Secondary metabolites identified in Pseudomonas aeruginosa PA14 culture extracts

The laboratory strain Pseudomonas aeruginosa PA14 was grown statically in synthetic cystic fibrosis medium (SCFM2), a defined medium supplemented with mucin and DNA to mimic the nutrients in cystic fibrosis sputum, and also in LB broth. Whole cultures were extracted with ethyl acetate and methanol and analysed by untargeted LC-MS/MS. Compounds were named by matching their fragmentation spectra to reference libraries. P. aeruginosa makes several families of secondary metabolites under quorum-sensing control, including alkylquinolones and phenazines.

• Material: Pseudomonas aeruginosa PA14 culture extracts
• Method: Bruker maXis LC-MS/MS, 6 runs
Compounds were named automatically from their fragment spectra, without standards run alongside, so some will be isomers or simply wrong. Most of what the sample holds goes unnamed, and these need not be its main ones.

| Molecule | Runs identified in |
| --- | --- |
| HHQ | 6/6 |
| cyclo(Tyr-Pro) | 5/6 |
| Pyocyanin | 3/6 |
| Phenazine-1-carboxamide | 2/6 |

The identified compounds are typical P. aeruginosa secondary metabolites. HHQ (2-heptyl-4-quinolone) is an alkylquinolone quorum-sensing signal and precursor of PQS. Pyocyanin and phenazine-1-carboxamide are redox-active phenazines, and cyclo(Tyr-Pro) is a diketopiperazine. Both phenazines were matched in only some runs.